Disco-Interacting Protein 2 homolog (dip-2), Caenorhabditis elegans [A0A061AD00]

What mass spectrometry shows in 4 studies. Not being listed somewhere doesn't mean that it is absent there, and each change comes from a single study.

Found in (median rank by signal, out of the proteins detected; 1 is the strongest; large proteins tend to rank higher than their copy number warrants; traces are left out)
- whole animal  no. 2700 of 6000 (1 study)
- young adult  no. 2900 of 5400 (1 study)

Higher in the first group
- day 6 vs day 0, wild type, in insoluble protein aggregates from Caenorhabditis elegans: 2.2-fold (n=3)
- added Hsp16.2 vs no added chaperone, in insoluble fraction of lysate from non-synchronized hsp-17 deletion Caenorhabditis elegans heated at 37 °C: 3.8-fold (n=4)